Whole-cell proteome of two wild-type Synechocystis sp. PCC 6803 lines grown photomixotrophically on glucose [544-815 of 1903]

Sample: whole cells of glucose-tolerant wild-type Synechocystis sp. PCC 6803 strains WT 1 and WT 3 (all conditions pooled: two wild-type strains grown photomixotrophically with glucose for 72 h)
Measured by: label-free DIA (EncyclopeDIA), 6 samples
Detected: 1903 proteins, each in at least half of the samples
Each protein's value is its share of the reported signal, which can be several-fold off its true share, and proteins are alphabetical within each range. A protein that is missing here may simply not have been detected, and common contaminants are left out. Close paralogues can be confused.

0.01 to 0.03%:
gene	protein
accB	Biotin carboxyl carrier protein of acetyl-CoA carboxylase
aroE	Shikimate dehydrogenase (NADP(+))
bipA	Large ribosomal subunit assembly factor BipA
carA	Carbamoyl phosphate synthase small chain
cbiT	tRNA (guanine(46)-N(7))-methyltransferase
ccmK2	Carboxysome shell protein CcmK2
ccmL	Carboxysome shell vertex protein CcmL
cefD	Isopenicillin N epimerase
clpP2	ATP-dependent Clp protease proteolytic subunit 2
cpcS1	Chromophore lyase CpcS/CpeS 1
cpcT	Chromophore lyase CpcT/CpeT
crtE	dimethylallyltranstransferase
crtQ	Zeta-carotene desaturase
dapA	4-hydroxy-tetrahydrodipicolinate synthase
dctP	C4-dicarboxylase binding protein
dnaJ1	Chaperone protein DnaJ 1
dtd3	D-aminoacyl-tRNA deacylase
dxs	1-deoxy-D-xylulose-5-phosphate synthase
epsB	Exopolysaccharide export protein
fabH	Beta-ketoacyl-[acyl-carrier-protein] synthase III
fbp	Fructose-1,6-bisphosphatase class 1
ffh	Signal recognition particle protein
flpA	Protein FLAP1 homolog A
folD	Bifunctional protein FolD
folE	GTP cyclohydrolase 1
fraH	Heterocyst to vegetative cell connection protein
futA1	Iron uptake protein A1
gcvH	Glycine cleavage system H protein
gcvT	Aminomethyltransferase
glk	Glucokinase
glmU	Bifunctional protein GlmU
gloA	Probable lactoylglutathione lyase
gspD	General secretion pathway protein D
gumB	GumB protein
hhoA	Putative serine protease HhoA
hisG	ATP phosphoribosyltransferase
hlyB	HlyB family
hom	Homoserine dehydrogenase
IAP75	Chloroplast import-associated channel IAP75
icfA	carbonic anhydrase
ilvG	Acetolactate synthase
kaiB1	Circadian clock oscillator protein KaiB1
kaiC1	Circadian clock oscillator protein KaiC 1
leuB	3-isopropylmalate dehydrogenase
livG	High-affinity branched-chain amino acid transport ATP-binding protein
lysA	Diaminopimelate decarboxylase
mdh	Malate dehydrogenase
menB	1,4-dihydroxy-2-naphthoyl-CoA synthase
mrp	Iron-sulfur cluster carrier protein
murT	Lipid II isoglutaminyl synthase (glutamine-hydrolyzing) subunit MurT
ndhA	NAD(P)H-quinone oxidoreductase subunit 1
ndhF	NAD(P)H-quinone oxidoreductase chain 5
ndhM	NAD(P)H-quinone oxidoreductase subunit M
nifJ	Putative pyruvate-flavodoxin oxidoreductase
ntcA	Global nitrogen regulator
nusB	Transcription antitermination protein NusB
pbsA1	Heme oxygenase 1
pcyA	Phycocyanobilin:ferredoxin oxidoreductase
pfkA1	ATP-dependent 6-phosphofructokinase 1
pilC	Pilin biogenesis protein
pntA	NAD(P) transhydrogenase subunit alpha
ppx	Exopolyphosphatase
pqqE	Protease
psaB	Photosystem I P700 chlorophyll a apoprotein A2
psb34	Photosystem II assembly protein Psb34
psbY	Photosystem II reaction center protein Y
pstS	Phosphate-binding protein
purF	Amidophosphoribosyltransferase
purK	N5-carboxyaminoimidazole ribonucleotide synthase
purM	Phosphoribosylformylglycinamidine cyclo-ligase
purQ	Phosphoribosylformylglycinamidine synthase subunit PurQ
purT	Formate-dependent phosphoribosylglycinamide formyltransferase
pyrE	Orotate phosphoribosyltransferase
queA	S-adenosylmethionine:tRNA ribosyltransferase-isomerase
rfbA	Glucose-1-phosphate thymidylyltransferase
rfbG	CDP-glucose-4,6-dehydratase
rimO	Ribosomal protein uS12 methylthiotransferase RimO
rplP	Large ribosomal subunit protein uL16
rplQ	Large ribosomal subunit protein bL17
rplT	Large ribosomal subunit protein bL20
rplV	Large ribosomal subunit protein uL22
rpsL	Small ribosomal subunit protein uS12
rpsU	Small ribosomal subunit protein bS21
rre1	Response regulator Rre1
rub	Rubredoxin
sdhB	Fumarate reductase iron-sulfur subunit
secD	Protein translocase subunit SecD
sll0033	prolycopene isomerase
sll0038	PatA subfamily
sll0043	histidine kinase
sll0103	Uncharacterized protein sll0103
sll0141	Sll0141 protein
sll0148	Sll0148 protein
sll0163	Uncharacterized WD repeat-containing protein sll0163
sll0172	Sll0172 protein
sll0209	Long-chain acyl-[acyl-carrier-protein] reductase
sll0236	Sll0236 protein
sll0319	Sll0319 protein
sll0335	Uncharacterized protein sll0335
sll0456	Sll0456 protein
sll0645	Sll0645 protein
sll0755	Putative peroxiredoxin sll0755
sll0759	ABC transporter
sll0854	Sll0854 protein
sll0912	ABC transporter
sll0921	NarL subfamily
sll0944	Uncharacterized protein sll0944
sll0982	Uncharacterized thylakoid-associated protein sll0982
sll0997	Probable thylakoid lumen protein sll0997
sll1049	Sll1049 protein
sll1178	Uncharacterized protein sll1178
sll1258	Sll1258 protein
sll1289	Sll1289 protein
sll1292	CheY subfamily
sll1293	Sll1293 protein
sll1296	histidine kinase
sll1304	Probable ketose 3-epimerase
sll1306	Sll1306 protein
sll1308	Sll1308 protein
sll1384	Sll1384 protein
sll1390	Sll1390 protein
sll1456	Sll1456 protein
sll1495	Sll1495 protein
sll1537	Sll1537 protein
sll1640	Sll1640 protein
sll1680	peptide-methionine (R)-S-oxide reductase
sll1734	Sll1734 protein
sll1735	Uncharacterized protein sll1735
sll1775	Sll1775 protein
sll1837	Sll1837 protein
sll1863	Sll1863 protein
sll2002	Sll2002 protein
sll6053	Sll6053 protein
sll7086	Uncharacterized protein
sll7089	CRISPR-associated RAMP Cmr3
slr0021	Putative protease slr0021
slr0075	Probable ATP-dependent transporter slr0075
slr0149	Slr0149 protein
slr0280	Slr0280 protein
slr0333	Slr0333 protein
slr0443	Slr0443 protein
slr0537	Uncharacterized sugar kinase slr0537
slr0575	Thylakoid membrane protein slr0575
slr0583	Slr0583 protein
slr0586	Slr0586 protein
slr0605	Slr0605 protein
slr0609	47 kD protein
slr0650	Slr0650 protein
slr0677	Putative biopolymer transport protein ExbB-like 2
slr0719	Slr0719 protein
slr0806	Slr0806 protein
slr0909	Slr0909 protein
slr0912	Slr0912 protein
slr0929	Slr0929 protein
slr0990	Slr0990 protein
slr1033	Slr1033 protein
slr1104	Slr1104 protein
slr1161	Slr1161 protein
slr1173	Slr1173 protein
slr1205	Ferredoxin component
slr1223	Epimerase family protein slr1223
slr1230	Universal stress protein Slr1230
slr1234	Uncharacterized HIT-like protein slr1234
slr1240	Slr1240 protein
slr1276	Slr1276 protein
slr1385	Slr1385 protein
slr1438	Slr1438 protein
slr1513	Membrane-associated protein slr1513
slr1557	Slr1557 protein
slr1579	Slr1579 protein
slr1590	Slr1590 protein
slr1600	Slr1600 protein
slr1612	Slr1612 protein
slr1616	Slr1616 protein
slr1624	Slr1624 protein
slr1648	Slr1648 protein
slr1694	Activator of photopigment and puc expression
slr1735	ABC transporter
slr1900	Slr1900 protein
slr1909	NarL subfamily
slr1926	Slr1926 protein
slr1949	Thylakoid membrane protein slr1949
slr1970	Slr1970 protein
slr1975	Renin-binding protein
slr2141	Methylenetetrahydrofolate reductase
slr7060	Slr7060 protein
slt	Soluble lytic transglycosylase
smpB	SsrA-binding protein
speA1	Biosynthetic arginine decarboxylase 1
speA2	Biosynthetic arginine decarboxylase 2
ssb	Single-stranded DNA-binding protein 1
ssl1918	Ssl1918 protein
ssr3341	Ssr3341 protein
thyX	Flavin-dependent thymidylate synthase
trpB	Tryptophan synthase beta chain
ureB	Urease subunit beta
uvrA	UvrABC system protein A
ycf39	Photosystem II assembly factor Ycf39
ycf4	Photosystem I assembly protein Ycf4

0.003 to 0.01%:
gene	protein name
adhA	Aldehyde reductase AdhA
cobW	CobW protein
fabD	Malonyl CoA-acyl carrier protein transacylase
fabZ	3-hydroxyacyl-[acyl-carrier-protein] dehydratase FabZ
glbN	Group 1 truncated hemoglobin GlbN
hdrB	Heterodisulfide reductase subunit B
hemA	Glutamyl-tRNA reductase
hlyD	HlyD family of secretion proteins
hoxY	Hydrogenase small subunit
ispH	4-hydroxy-3-methylbut-2-enyl diphosphate reductase
lpxC	UDP-3-O-acyl-N-acetylglucosamine deacetylase
lpxD	UDP-3-O-acylglucosamine N-acyltransferase
moeA	Molybdopterin molybdenumtransferase
mtnA	Methylthioribose-1-phosphate isomerase
murD	UDP-N-acetylmuramoylalanine--D-glutamate ligase
mutT	8-oxo-dGTP diphosphatase
ndh	NADH dehydrogenase
nnr	Bifunctional NAD(P)H-hydrate repair enzyme Nnr
nrtD	Nitrate transport protein NrtD
parC	DNA topoisomerase 4 subunit A
pds	Phytoene dehydrogenase
pdxH	Pyridoxine/pyridoxamine 5'-phosphate oxidase
phaE	Poly(3-hydroxyalkanoate) polymerase subunit PhaE
phb	Prohibitin
prfA	Peptide chain release factor 1
pstB3	Phosphate import ATP-binding protein PstB 3
pyrC	Dihydroorotase
pyrF	Orotidine 5'-phosphate decarboxylase
raf1	RuBisCO accumulation factor 1
rfbC	dTDP-4-dehydrorhamnose 3,5-epimerase
rfbF	Alpha-D-glucose-1-phosphate cytidylyltransferase
rplU	Large ribosomal subunit protein bL21
rplX	Large ribosomal subunit protein uL24
rpsF	Small ribosomal subunit protein bS6
sll0169	Sll0169 protein
sll0224	Sll0224 protein
sll0274	Sll0274 protein
sll0443	Sll0443 protein
sll0493	Sll0493 protein
sll0553	Sll0553 protein
sll0585	Sll0585 protein
sll0623	Sll0623 protein
sll0873	Carboxyaminopropylagmatine decarboxylase
sll1239	Sll1239 protein
sll1290	Uncharacterized ribonuclease sll1290
sll1628	Sll1628 protein
sll1913	Sll1913 protein
sll7062	CRISPR system ring nuclease SSO1393-like domain-containing protein
slr0081	Sensory transduction protein RegX3
slr0105	Slr0105 protein
slr0209	Slr0209 protein
slr0455	Slr0455 protein
slr0962	Slr0962 protein
slr1066	Slr1066 protein
slr1169	Slr1169 protein
slr1259	Slr1259 protein
slr1470	Slr1470 protein
slr1505	Slr1505 protein
slr1668	Slr1668 protein
slr1693	PatA subfamily
slr1702	Slr1702 protein
slr1796	Thylakoid membrane protein slr1796
slr1931	Slr1931 protein
slr2004	Slr2004 protein
slr2123	D-isomer specific 2-hydroxyacid dehydrogenase family
slr5088	Slr5088 protein
slr6095	site-specific DNA-methyltransferase (adenine-specific)
ssr3122	Uncharacterized protein ssr3122
suhB	Inositol-1-monophosphatase
thrB	Homoserine kinase
trmFO	Methylenetetrahydrofolate--tRNA-(uracil-5-)-methyltransferase TrmFO
tyrS	Tyrosine--tRNA ligase
ycf3	Photosystem I assembly protein Ycf3